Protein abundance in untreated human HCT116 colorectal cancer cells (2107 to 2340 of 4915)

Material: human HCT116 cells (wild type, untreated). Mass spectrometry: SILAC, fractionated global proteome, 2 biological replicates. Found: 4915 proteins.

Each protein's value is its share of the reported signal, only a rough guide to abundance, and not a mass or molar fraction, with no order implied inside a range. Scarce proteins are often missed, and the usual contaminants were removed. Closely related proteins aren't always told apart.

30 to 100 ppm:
  AAMP
  AASDHPPT
  AK3
  AKT1S1
  ALDH3A2
  ARF6
  ARFGAP1
  ARHGAP29
  ARL1
  ARL2
  ASF1B
  ATP6V1F
  ATXN2
  BRI3BP
  BUD23
  CDK5RAP3
  CENPV
  CHMP1A
  CHTF18
  CLPB
  COIL
  COMMD8
  COX5B
  CPNE1
  CRNKL1
  CSK
  CTH
  CTNNA2
  CTU2
  CWF19L1
  DAG1
  DCPS
  DCTN4
  DDRGK1
  DERL1
  DHFR
  DNAJB6
  DNMBP
  DNPH1
  DOHH
  EIF2B5
  ELP3
  ENY2
  EXOSC8
  F11R
  FAM83H
  FAT1
  FDFT1
  GAK
  GBE1
  GGH
  GID8
  GOLM1
  GPN1
  GPX1
  GSDMD
  GTF3C2
  GYG1
  H3BN98 – 40S ribosomal protein S15a
  HIBCH
  HIP1R
  HMGA2
  HMOX1
  HPS5
  HRAS
  IGF2R
  IPO11
  KIF21A
  KPNA1
  LAMTOR1
  LRWD1
  LSM14B
  LSR
  MAP4K4
  MAP7
  MAPK13
  MAPK3
  MCAT
  MEMO1
  MGME1
  MLEC
  MORF4L1
  MRPL13
  MRPL44
  MRPL46
  MRPL49
  MRPS6
  MSI2
  MTPAP
  MTX1
  MTX2
  MYDGF
  NCOA5
  NDC1
  NDUFA10
  NDUFB9
  NELFCD
  NELFE
  NENF
  NOL3
  NRBP1
  NSDHL
  NUBP1
  NUP37
  OXCT1
  PDCD2
  PDCD2L
  PEA15
  PICALM
  PIN4
  POLD1
  PPCS
  PPFIBP1
  PPIL3
  PPIL4
  PPP1R7
  PPP2R5D
  PRKACB
  PTGR1
  PUS1
  QRICH1
  RAB35
  RABGGTA
  RACGAP1
  RBM26
  RECQL
  RNF20
  RPRD1A
  RPRD1B
  RRAS
  RTCA
  SARS2
  SCO1
  SEC11A
  SEC61G
  SEH1L
  SLC4A1AP
  SMAP
  SMARCE1
  SPINT1
  SPOUT1
  STAG2
  STRN4
  STX7
  SUCLA2
  SUZ12
  THUMPD3
  TMX2
  TOMM7
  TOR1AIP2
  UBE2E2/UBE2E3
  UBE4B
  URB2
  UROD
  UTP3
  VPS29
  WDR33
  WTAP
  ZFAND2B
  ZRANB2

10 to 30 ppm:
  ACAP2
  AHCYL1
  ARHGAP17
  ARPC1B
  BMI1
  BTAF1
  CCDC137
  CIAO1
  CKS2
  CLIP1
  CNOT9
  CRIP1
  DCAF7
  DDX55
  DHX38
  DLGAP5
  DPP9
  EGFR
  EIF2B4
  FECH
  FOSL1
  GMPPA
  GNAI3
  GPC1
  GTF3C5
  IDH3G
  IMP4
  KIF22
  LANCL1
  MARK2
  MCFD2
  METTL3
  MRPL17
  MRPS30
  NCEH1
  NDUFAF2
  NEMF
  PACSIN3
  PALM2AKAP2
  PAM16
  PDHX
  PEX14
  PFN2
  PIP4K2C
  PITPNA
  POLE3
  PPP1R10
  PPP4R2
  PRC1
  PRIM1
  PRIM2
  PRRC1
  PTK2
  PTRH1
  QTRT1
  RBM34
  RIF1
  RPIA
  RPUSD2
  SAAL1
  SEC24A
  SETD7
  SLC25A24
  SLX9
  SMPD4
  SNX5
  ST14
  STAT3
  STXBP4
  SYNGR2
  THG1L
  TOPBP1
  UBR7
  UFL1